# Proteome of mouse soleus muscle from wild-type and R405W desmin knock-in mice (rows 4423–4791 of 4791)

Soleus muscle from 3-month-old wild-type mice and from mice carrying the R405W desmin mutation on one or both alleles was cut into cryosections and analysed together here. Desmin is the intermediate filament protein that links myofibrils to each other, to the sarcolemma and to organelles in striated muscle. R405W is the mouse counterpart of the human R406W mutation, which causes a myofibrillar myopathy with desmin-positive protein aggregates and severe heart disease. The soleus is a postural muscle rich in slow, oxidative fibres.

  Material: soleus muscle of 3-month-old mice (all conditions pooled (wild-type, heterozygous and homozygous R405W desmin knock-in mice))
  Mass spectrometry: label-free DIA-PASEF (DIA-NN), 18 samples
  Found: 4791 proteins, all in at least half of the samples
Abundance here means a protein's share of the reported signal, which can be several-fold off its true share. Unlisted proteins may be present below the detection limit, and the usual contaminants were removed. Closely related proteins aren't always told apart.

Gene name	Name	Share (ppm)	Found in
Eogt	EGF domain-specific O-linked N-acetylglucosamine transferase	7.4	14/18
Vamp4	Vesicle-associated membrane protein 4	7.4	13/18
Srgap2	SLIT-ROBO Rho GTPase-activating protein 2	7.4	15/18
Aqr	RNA helicase aquarius	7.4	13/18
Fer	Tyrosine-protein kinase Fer	7.3	14/18
Gpatch11	G patch domain-containing protein 11	7.3	17/18
Vps33b	Vacuolar protein sorting-associated protein 33B	7.3	14/18
Med17	Mediator of RNA polymerase II transcription subunit 17	7.3	9/18
Rad50	DNA repair protein RAD50	7.3	16/18
Alox5	Polyunsaturated fatty acid 5-lipoxygenase	7.3	15/18
Septin10	Septin-10	7.3	16/18
Dock6	Dedicator of cytokinesis protein 6	7.2	18/18
Pdlim4	PDZ and LIM domain protein 4	7.2	15/18
Q922M7	Ashwin	7.2	18/18
Fam120b	Constitutive coactivator of peroxisome proliferator-activated receptor gamma	7.2	17/18
Rcbtb1	RCC1 and BTB domain-containing protein 1	7.2	15/18
Nr3c1	Glucocorticoid receptor	7.2	18/18
Gtf3c5	General transcription factor 3C polypeptide 5	7.2	15/18
Ccnt2	Cyclin-T2	7.2	14/18
Galns	N-acetylgalactosamine-6-sulfatase	7.1	14/18
Ndc1	Nucleoporin NDC1	7.1	16/18
Fmo5	Flavin-containing monooxygenase 5	7.1	17/18
Golph3l	Golgi phosphoprotein 3-like	7.1	16/18
Ceacam1	Cell adhesion molecule CEACAM1	7.1	16/18
Dnaaf10	Dynein axonemal assembly factor 10	7.1	15/18
Entpd5	Ectonucleoside triphosphate diphosphohydrolase 5	7.1	18/18
Eya3	Protein phosphatase EYA3	7.1	12/18
Ncald/Hpca	Neurocalcin-delta	7.1	14/18
Pex3	Peroxisomal biogenesis factor 3	7.1	17/18
P01878	Ig alpha chain C region	7.1	16/18
Glb1	Beta-galactosidase	7.1	17/18
Tbcc	Tubulin-specific chaperone C	7.1	18/18
Rnf181	E3 ubiquitin-protein ligase RNF181	7.1	15/18
Polr2e	DNA-directed RNA polymerases I, II, and III subunit RPABC1	7.1	18/18
Phaf1	Phagosome assembly factor 1	7.1	15/18
Psmg4	Proteasome assembly chaperone 4	7.1	14/18
Ralgapa1	Ral GTPase-activating protein subunit alpha-1	7	16/18
Ppp2r3c	Serine/threonine-protein phosphatase 2A regulatory subunit B'' subunit gamma	7	12/18
Mocs1	Molybdenum cofactor biosynthesis protein 1	7	16/18
Ebna1bp2	Probable rRNA-processing protein EBP2	7	14/18
Jmjd7	Bifunctional peptidase and (3S)-lysyl hydroxylase Jmjd7	7	14/18
Smarcd1	SWI/SNF-related matrix-associated actin-dependent regulator of chromatin subfamily D member 1	7	16/18
Ppwd1	Peptidylprolyl isomerase domain and WD repeat-containing protein 1	7	15/18
Stk3	Serine/threonine-protein kinase 3	7	16/18
Cnot11	CCR4-NOT transcription complex subunit 11	7	17/18
Tada2a	Transcriptional adapter 2-alpha	7	11/18
Leo1	RNA polymerase-associated protein LEO1	7	17/18
Trmt11	tRNA (guanine(10)-N(2))-methyltransferase TRMT11	7	16/18
Bop1	Ribosome biogenesis protein BOP1	7	17/18
Nprl3	GATOR1 complex protein NPRL3	7	11/18
Gjc3	Gap junction gamma-3 protein	7	10/18
Ttc4	Tetratricopeptide repeat protein 4	7	12/18
Srpk1	SRSF protein kinase 1	7	18/18
Nfatc2ip	NFATC2-interacting protein	7	12/18
Eml4	Echinoderm microtubule-associated protein-like 4	6.9	15/18
Cmklr1	Chemerin-like receptor 1	6.9	15/18
Mto1	5-taurinomethyluridine-[tRNA] synthase subunit MTO1, mitochondrial	6.9	18/18
Cnot7	CCR4-NOT transcription complex subunit 7	6.9	14/18
Rint1	RAD50-interacting protein 1	6.9	17/18
Rbm10	RNA-binding protein 10	6.9	16/18
Deptor	DEP domain-containing mTOR-interacting protein	6.9	18/18
P01647	Ig kappa chain V-V region HP 124E1	6.9	15/18
Kras	GTPase KRas	6.9	14/18
Smoc2	SPARC-related modular calcium-binding protein 2	6.9	15/18
Vps50	Syndetin	6.9	16/18
Dock7	Dedicator of cytokinesis protein 7	6.9	17/18
Anxa8	Annexin A8	6.9	16/18
Aldh1l2	Mitochondrial 10-formyltetrahydrofolate dehydrogenase	6.9	13/18
Htt	Huntingtin	6.9	16/18
Ddhd2	Triacylglycerol hydrolase DDHD2	6.9	18/18
Ppp1r10	Serine/threonine-protein phosphatase 1 regulatory subunit 10	6.8	18/18
Tfcp2/Ubp1	Alpha-globin transcription factor CP2	6.8	16/18
Tdp2	Tyrosyl-DNA phosphodiesterase 2	6.8	16/18
Serpinb5	Serpin B5	6.8	12/18
Washc3	WASH complex subunit 3	6.8	14/18
Nfkb1	Nuclear factor NF-kappa-B p105 subunit	6.8	18/18
Stk10	Serine/threonine-protein kinase 10	6.8	13/18
Wdr13	WD repeat-containing protein 13	6.8	9/18
Sorl1	Sortilin-related receptor	6.8	17/18
Nr1d2/Nr1d1	Nuclear receptor subfamily 1 group D member 2	6.8	12/18
Rnf20	E3 ubiquitin-protein ligase BRE1A	6.8	17/18
Csf1r	Macrophage colony-stimulating factor 1 receptor	6.7	17/18
Xpo5	Exportin-5	6.7	16/18
Gsdme	Gasdermin-E	6.7	14/18
Pum3	Pumilio homolog 3	6.7	14/18
Wdr33	pre-mRNA 3' end processing protein WDR33	6.7	14/18
Tnfaip8	Tumor necrosis factor alpha-induced protein 8	6.7	13/18
Sec24a	Protein transport protein Sec24A	6.6	18/18
Arhgap12	Rho GTPase-activating protein 12	6.6	17/18
Ttc33	Tetratricopeptide repeat protein 33	6.6	17/18
Nifk	MKI67 FHA domain-interacting nucleolar phosphoprotein	6.6	17/18
Cdk11b	Cyclin-dependent kinase 11B	6.6	15/18
Ap4m1	AP-4 complex subunit mu-1	6.6	17/18
Arhgap31	Rho GTPase-activating protein 31	6.6	17/18
Gtf2e1	General transcription factor IIE subunit 1	6.5	11/18
Spin1	Spindlin-1	6.5	10/18
Commd5	COMM domain-containing protein 5	6.5	18/18
Vamp7	Vesicle-associated membrane protein 7	6.5	15/18
Nthl1	Endonuclease III-like protein 1	6.5	11/18
Arhgap18	Rho GTPase-activating protein 18	6.5	18/18
Scpep1	Retinoid-inducible serine carboxypeptidase	6.4	14/18
Llgl1	Lethal(2) giant larvae protein homolog 1	6.4	14/18
Atg10	Ubiquitin-like-conjugating enzyme ATG10	6.4	14/18
Ppp4r2	Serine/threonine-protein phosphatase 4 regulatory subunit 2	6.4	16/18
Klhl9/Klhl13	Kelch-like protein 9	6.4	13/18
Eif4ebp2	Eukaryotic translation initiation factor 4E-binding protein 2	6.4	17/18
Aftph	Aftiphilin	6.4	12/18
Dnajc10	DnaJ homolog subfamily C member 10	6.4	17/18
Mbd2	Methyl-CpG-binding domain protein 2	6.4	17/18
Txndc15	Thioredoxin domain-containing protein 15	6.3	10/18
Armh3	Armadillo-like helical domain-containing protein 3	6.3	15/18
Rmdn3	Regulator of microtubule dynamics protein 3	6.3	16/18
Wdr91	WD repeat-containing protein 91	6.3	18/18
Anapc5	Anaphase-promoting complex subunit 5	6.3	16/18
Ppil3	Peptidyl-prolyl cis-trans isomerase-like 3	6.3	17/18
Ncbp1	Nuclear cap-binding protein subunit 1	6.2	14/18
Kalrn	Kalirin	6.2	16/18
Tfb2m	Dimethyladenosine transferase 2, mitochondrial	6.2	17/18
Rgcc	Regulator of cell cycle RGCC	6.2	15/18
Kif16b	Kinesin-like protein KIF16B	6.2	17/18
Ablim3	Actin-binding LIM protein 3	6.2	18/18
Yif1a	Protein YIF1A	6.2	16/18
Hacd3	Very-long-chain (3R)-3-hydroxyacyl-CoA dehydratase 3	6.2	13/18
St3gal2	CMP-N-acetylneuraminate-beta-galactosamide-alpha-2,3-sialyltransferase 2	6.1	10/18
Stag2	Cohesin subunit SA-2	6.1	16/18
Ankrd39	Ankyrin repeat domain-containing protein 39	6.1	12/18
Q9CYI0	Protein Njmu-R1	6.1	18/18
Cdk7	Cyclin-dependent kinase 7	6.1	15/18
Ppfibp2	Liprin-beta-2	6.1	15/18
Afap1l1	Actin filament-associated protein 1-like 1	6	18/18
Hpdl	4-hydroxyphenylpyruvate dioxygenase-like protein	6	16/18
Pmp2	Myelin P2 protein	6	14/18
Mtrr	Methionine synthase reductase	6	17/18
Riox2	Ribosomal oxygenase 2	6	13/18
Tma7	Translation machinery-associated protein 7	6	11/18
Saraf	Store-operated calcium entry-associated regulatory factor	6	14/18
Fnbp1l	Formin-binding protein 1-like	6	11/18
Sirt6	NAD-dependent protein deacylase sirtuin-6	6	12/18
Dcaf13	DDB1- and CUL4-associated factor 13	6	16/18
Slfn5	Schlafen family member 5	5.9	17/18
P01757	Ig heavy chain V region J558	5.9	14/18
Lsm11	U7 snRNA-associated Sm-like protein LSm11	5.9	9/18
Patl1	Protein PAT1 homolog 1	5.9	15/18
Ddx41	Probable ATP-dependent RNA helicase DDX41	5.9	17/18
Rcor3/Rcor1	REST corepressor 3	5.9	17/18
H2-Aa	H-2 class II histocompatibility antigen, A-U alpha chain	5.9	14/18
Lrrc40	Leucine-rich repeat-containing protein 40	5.8	11/18
Nherf1	Na(+)/H(+) exchange regulatory cofactor NHE-RF1	5.8	15/18
Thap11	THAP domain-containing protein 11	5.8	16/18
Rabep2	Rab GTPase-binding effector protein 2	5.8	16/18
Dph5	Diphthine methyl ester synthase	5.8	18/18
Ythdf1	YTH domain-containing family protein 1	5.8	14/18
Ephb4	Ephrin type-B receptor 4	5.8	16/18
Ift27	Intraflagellar transport protein 27 homolog	5.8	13/18
Msto1	Protein misato homolog 1	5.7	15/18
Senp2	Sentrin-specific protease 2	5.7	12/18
Ddx31	ATP-dependent DNA helicase DDX31	5.7	11/18
Mybpc3	Myosin-binding protein C, cardiac-type	5.7	9/18
Htra1	Serine protease HTRA1	5.6	18/18
Pus3	tRNA pseudouridine(38/39) synthase	5.6	10/18
Mycbp	c-Myc-binding protein	5.6	17/18
Plcb1	1-phosphatidylinositol 4,5-bisphosphate phosphodiesterase beta-1	5.6	17/18
Smg9	Nonsense-mediated mRNA decay factor SMG9	5.5	18/18
Os9	Protein OS-9	5.5	17/18
Klhdc3	Kelch domain-containing protein 3	5.5	17/18
Lmf1	Lipase maturation factor 1	5.5	12/18
Cstpp1	Centriolar satellite-associated tubulin polyglutamylase complex regulator 1	5.5	11/18
Crabp1	Cellular retinoic acid-binding protein 1	5.5	16/18
Rnaset2b/Rnaset2a	Ribonuclease T2-B	5.4	10/18
Lrrc8a	Volume-regulated anion channel subunit LRRC8A	5.4	16/18
Wdr59	GATOR2 complex protein WDR59	5.4	12/18
Nup88	Nuclear pore complex protein Nup88	5.4	16/18
Zhx3	Zinc fingers and homeoboxes protein 3	5.4	16/18
Tmem53	Transmembrane protein 53	5.4	12/18
Safb2	Scaffold attachment factor B2	5.4	18/18
Cep20	Centrosomal protein 20	5.4	13/18
Nop16	Nucleolar protein 16	5.4	18/18
Btnl9	Butyrophilin-like protein 9	5.4	14/18
E2f6	Transcription factor E2F6	5.4	9/18
Enpp3	Ectonucleotide pyrophosphatase/phosphodiesterase family member 3	5.3	16/18
Zswim1	Zinc finger SWIM domain-containing protein 1	5.3	12/18
Cpeb4	Cytoplasmic polyadenylation element-binding protein 4	5.2	14/18
Klhdc2	Kelch domain-containing protein 2	5.2	11/18
Tcaf2	TRPM8 channel-associated factor 2	5.2	15/18
Narf	Nuclear prelamin A recognition factor	5.2	9/18
Prkar2b	cAMP-dependent protein kinase type II-beta regulatory subunit	5.2	16/18
Antxr2	Anthrax toxin receptor 2	5.2	18/18
Aldh16a1	Aldehyde dehydrogenase family 16 member A1	5.2	16/18
Brd4	Bromodomain-containing protein 4	5.2	12/18
Wnk2	Serine/threonine-protein kinase WNK2	5.2	16/18
Pdzrn3	E3 ubiquitin-protein ligase PDZRN3	5.2	15/18
P3h1	Prolyl 3-hydroxylase 1	5.2	12/18
Tap2	Antigen peptide transporter 2	5.2	16/18
Selenoh	Selenoprotein H	5.2	10/18
Trappc6a	Trafficking protein particle complex subunit 6A	5.1	9/18
Kctd9	BTB/POZ domain-containing protein KCTD9	5.1	11/18
Hs6st1	Heparan-sulfate 6-O-sulfotransferase 1	5.1	10/18
Ltv1	Protein LTV1 homolog	5.1	14/18
Nsun5	28S rRNA (cytosine-C(5))-methyltransferase	5.1	10/18
Mup20/Mup3	Major urinary protein 20	5.1	9/18
Znf22	Zinc finger protein 22	5	17/18
Hexd	Hexosaminidase D	5	14/18
Hic1	Hypermethylated in cancer 1 protein	5	9/18
Nup50	Nuclear pore complex protein Nup50	5	12/18
Sin3a	Paired amphipathic helix protein Sin3a	5	16/18
Mmachc	Cyanocobalamin reductase / alkylcobalamin dealkylase	5	11/18
Uck2	Uridine-cytidine kinase 2	5	13/18
Fhip1b	FHF complex subunit HOOK-interacting protein 1B	5	14/18
Rbm45	RNA-binding protein 45	5	13/18
Pals1	Protein PALS1	4.9	15/18
Mical1	[F-actin]-monooxygenase MICAL1	4.9	16/18
Hdac3	Histone deacetylase 3	4.9	13/18
Tead2/Tead1/Tead3/…	Transcriptional enhancer factor TEF-4	4.9	17/18
Vps53	Vacuolar protein sorting-associated protein 53 homolog	4.9	18/18
Slc9a1	Sodium/hydrogen exchanger 1	4.9	10/18
Nek3	Serine/threonine-protein kinase Nek3	4.9	16/18
Dvl3/Dvl2	Segment polarity protein dishevelled homolog DVL-3	4.9	17/18
Nelfe	Negative elongation factor E	4.8	18/18
Cinp	Cyclin-dependent kinase 2-interacting protein	4.8	11/18
Gas1	Growth arrest-specific protein 1	4.8	14/18
Ifngr1	Interferon gamma receptor 1	4.8	17/18
Iffo1	Non-homologous end joining factor IFFO1	4.8	12/18
Tubd1	Tubulin delta chain	4.8	12/18
Gga2	ADP-ribosylation factor-binding protein GGA2	4.8	17/18
Galnt17	Polypeptide N-acetylgalactosaminyltransferase 17	4.8	13/18
Atrx	Transcriptional regulator ATRX	4.7	17/18
Alg14	UDP-N-acetylglucosamine transferase subunit ALG14	4.7	14/18
Wdr44	WD repeat-containing protein 44	4.7	18/18
Mgat1	Alpha-1,3-mannosyl-glycoprotein 2-beta-N-acetylglucosaminyltransferase	4.7	13/18
Trmt1l	tRNA (guanine(27)-N(2))-dimethyltransferase	4.7	17/18
Wtap	Pre-mRNA-splicing regulator WTAP	4.7	13/18
Ankrd9	Ankyrin repeat domain-containing protein 9	4.7	10/18
Edc3	Enhancer of mRNA-decapping protein 3	4.6	13/18
Atp13a1	Endoplasmic reticulum transmembrane helix translocase	4.6	11/18
Dph2	2-(3-amino-3-carboxypropyl)histidine synthase subunit 2	4.6	16/18
Cd99l2	CD99 antigen-like protein 2	4.6	14/18
Snx7	Sorting nexin-7	4.6	12/18
Ap4e1	AP-4 complex subunit epsilon-1	4.6	17/18
Thoc1	THO complex subunit 1	4.6	10/18
Exoc6b	Exocyst complex component 6B	4.6	11/18
Mfap4	Microfibril-associated glycoprotein 4	4.6	9/18
Rnf2	E3 ubiquitin-protein ligase RING2	4.6	14/18
Utp14a	U3 small nucleolar RNA-associated protein 14 homolog A	4.6	16/18
Nosip	Nitric oxide synthase-interacting protein	4.6	13/18
Itgam	Integrin alpha-M	4.6	13/18
Ulk1	Serine/threonine-protein kinase ULK1	4.5	18/18
Cnot9	CCR4-NOT transcription complex subunit 9	4.5	16/18
Arhgap6	Rho GTPase-activating protein 6	4.4	18/18
Ppp4c	Serine/threonine-protein phosphatase 4 catalytic subunit	4.4	11/18
Ptgr1	Prostaglandin reductase 1	4.4	11/18
Ak4	Adenylate kinase 4, mitochondrial	4.4	11/18
Spast	Spastin	4.4	16/18
Bhlhe41/Bhlhe40	Class E basic helix-loop-helix protein 41	4.4	10/18
Sike1	Suppressor of IKBKE 1	4.4	15/18
Il16	Pro-interleukin-16	4.3	16/18
Ina	Alpha-internexin	4.3	11/18
Fndc3b	Fibronectin type III domain-containing protein 3B	4.3	10/18
Syne3	Nesprin-3	4.3	16/18
Adss2	Adenylosuccinate synthetase isozyme 2	4.3	15/18
C1s1/C1s2	Complement C1s-1 subcomponent	4.3	12/18
Gcc2	GRIP and coiled-coil domain-containing protein 2	4.3	16/18
Nfrkb	Nuclear factor related to kappa-B-binding protein	4.3	16/18
Mcmbp	Mini-chromosome maintenance complex-binding protein	4.2	15/18
Dnmt3a	DNA (cytosine-5)-methyltransferase 3A	4.2	10/18
Saa4	Serum amyloid A-4 protein	4.2	12/18
Dcp1b	mRNA-decapping enzyme 1B	4.2	9/18
Orc5	Origin recognition complex subunit 5	4.2	10/18
Strada	STE20-related kinase adapter protein alpha	4.2	13/18
Airim	AFG2-interacting ribosome maturation factor	4.1	11/18
Fap	Prolyl endopeptidase FAP	4.1	13/18
Odad4	Outer dynein arm-docking complex subunit 4	4.1	13/18
Ncor1	Nuclear receptor corepressor 1	4.1	17/18
Pip5k1c	Phosphatidylinositol 4-phosphate 5-kinase type-1 gamma	4.1	12/18
Cyria	CYFIP-related Rac1 interactor A	4.1	13/18
Ifitm2	Interferon-induced transmembrane protein 2	4.1	13/18
Aox2	Aldehyde oxidase 2	4.1	13/18
Sesn1/Sesn3	Sestrin-1	4.1	14/18
Nfkb2	Nuclear factor NF-kappa-B p100 subunit	4.1	16/18
Me2	NAD-dependent malic enzyme, mitochondrial	4.1	15/18
Ptpn14	Tyrosine-protein phosphatase non-receptor type 14	4	9/18
Cpb2	Carboxypeptidase B2	4	11/18
Evl	Ena/VASP-like protein	4	17/18
Nat10	RNA cytidine acetyltransferase	4	17/18
Taf6	Transcription initiation factor TFIID subunit 6	4	12/18
Psmg1	Proteasome assembly chaperone 1	3.9	17/18
Pcdhga4	Protocadherin gamma-A4	3.9	18/18
Rasa4	Ras GTPase-activating protein 4	3.9	12/18
Krt18	Keratin, type I cytoskeletal 18	3.9	10/18
Ada	Adenosine deaminase	3.9	12/18
Kat2a/Kat2b	Histone acetyltransferase KAT2A	3.9	10/18
Mrps16	Small ribosomal subunit protein bS16m	3.8	9/18
Slc4a7	Sodium bicarbonate cotransporter 3	3.8	12/18
Rbm19	Probable RNA-binding protein 19	3.8	12/18
Smc5	Structural maintenance of chromosomes protein 5	3.8	13/18
Rbks	Ribokinase	3.8	11/18
Prr14	Proline-rich protein 14	3.8	11/18
Mef2a	Myocyte-specific enhancer factor 2A	3.8	11/18
Wwp2	NEDD4-like E3 ubiquitin-protein ligase WWP2	3.8	15/18
Cd74	H-2 class II histocompatibility antigen gamma chain	3.8	13/18
Med6	Mediator of RNA polymerase II transcription subunit 6	3.7	10/18
Stk11ip	Serine/threonine-protein kinase 11-interacting protein	3.7	16/18
Nup160	Nuclear pore complex protein Nup160	3.7	16/18
Med1	Mediator of RNA polymerase II transcription subunit 1	3.7	16/18
Tcf12/Tcf4	Transcription factor 12	3.7	15/18
Actr5	Actin-related protein 5	3.7	12/18
Rrp1	Ribosomal RNA processing protein 1 homolog A	3.6	16/18
Ppp1r37	Protein phosphatase 1 regulatory subunit 37	3.6	15/18
Nt5dc1	5'-nucleotidase domain-containing protein 1	3.6	13/18
Ppp2r1b	Serine/threonine-protein phosphatase 2A 65 kDa regulatory subunit A beta isoform	3.5	17/18
Stn1	CST complex subunit STN1	3.5	17/18
Prkd3/Prkd2/Prkd1	Serine/threonine-protein kinase D3	3.5	13/18
Tyw5	tRNA wybutosine-synthesizing protein 5	3.5	10/18
Thoc7	THO complex subunit 7 homolog	3.5	9/18
Gck	Hexokinase-4	3.4	12/18
Plekhm2	Pleckstrin homology domain-containing family M member 2	3.4	10/18
S100a11	Protein S100-A11	3.4	13/18
Dnmbp	Dynamin-binding protein	3.3	10/18
Sigirr	Single Ig IL-1-related receptor	3.3	13/18
Micall1	MICAL-like protein 1	3.3	10/18
Drp2	Dystrophin-related protein 2	3.3	9/18
Syn1	Synapsin-1	3.3	12/18
Khnyn	Protein KHNYN	3.3	15/18
Q9D937	Uncharacterized protein C11orf98 homolog	3.2	10/18
Dyrk2	Dual specificity tyrosine-phosphorylation-regulated kinase 2	3.2	9/18
Kdm4b	Lysine-specific demethylase 4B	3.2	12/18
Nipbl	Nipped-B-like protein	3.2	14/18
Map7	Ensconsin	3.1	14/18
Cpxm2	Inactive carboxypeptidase-like protein X2	3.1	10/18
Jmjd6	Bifunctional arginine demethylase and lysyl-hydroxylase JMJD6	3.1	9/18
Loxl2	Lysyl oxidase homolog 2	3	16/18
Gtpbp3	5-taurinomethyluridine-[tRNA] synthase subunit GTPB3, mitochondrial	3	9/18
Ifit2	Interferon-induced protein with tetratricopeptide repeats 2	2.9	13/18
Ogg1	N-glycosylase/DNA lyase	2.9	12/18
Npl	N-acetylneuraminate lyase	2.9	14/18
Mpp7	MAGUK p55 subfamily member 7	2.8	13/18
Epc1/Epc2	Enhancer of polycomb homolog 1	2.8	13/18
Mettl3	N(6)-adenosine-methyltransferase catalytic subunit METTL3	2.8	9/18
Smad5/Smad1	Mothers against decapentaplegic homolog 5	2.8	13/18
Dhrs3	Short-chain dehydrogenase/reductase 3	2.7	9/18
Brd2	Bromodomain-containing protein 2	2.7	13/18
Tgfb2	Transforming growth factor beta-2 proprotein	2.7	9/18
Abtb2	Ankyrin repeat and BTB/POZ domain-containing protein 2	2.6	11/18
Aatf	Protein AATF	2.6	11/18
Retsat	All-trans-retinol 13,14-reductase	2.5	10/18
Atl1	Atlastin-1	2.5	11/18
Ambra1	Activating molecule in BECN1-regulated autophagy protein 1	2.4	9/18
Ncoa6	Nuclear receptor coactivator 6	2.4	11/18
Tedc2	Tubulin epsilon and delta complex protein 2	2.3	11/18
Nlrp4a	NACHT, LRR and PYD domains-containing protein 4A	2.2	9/18
IntS13	Integrator complex subunit 13	2.2	12/18
Dchs1	Protocadherin-16	2.2	9/18
Peak1	Inactive tyrosine-protein kinase PEAK1	2.1	9/18
Igsf1	Immunoglobulin superfamily member 1	2	12/18
Fam20b	Glycosaminoglycan xylosylkinase	1.9	10/18
Leng8	Leukocyte receptor cluster member 8 homolog	1.9	9/18
Proser3	Proline and serine-rich protein 3	1.9	10/18
Mink1	Misshapen-like kinase 1	1.9	18/18
Pard3	Partitioning defective 3 homolog	1.9	9/18
Bin2	Bridging integrator 2	1.7	12/18
Anapc4	Anaphase-promoting complex subunit 4	1.6	9/18
Dusp13b	Dual specificity protein phosphatase 13B	1.5	9/18
Atp6ap2	Renin receptor	1.4	9/18
Rpp38	Ribonuclease P protein subunit p38	1.4	12/18
Ccdc80	Coiled-coil domain-containing protein 80	1.4	9/18
Gnl3l	Guanine nucleotide-binding protein-like 3-like protein	1.3	11/18
Gap43	Neuromodulin	0.87	12/18
Irs2	Insulin receptor substrate 2	0.86	10/18
Jcad	Junctional cadherin 5-associated protein	0.71	9/18
Bltp3b	Bridge-like lipid transfer protein family member 3B	0.51	11/18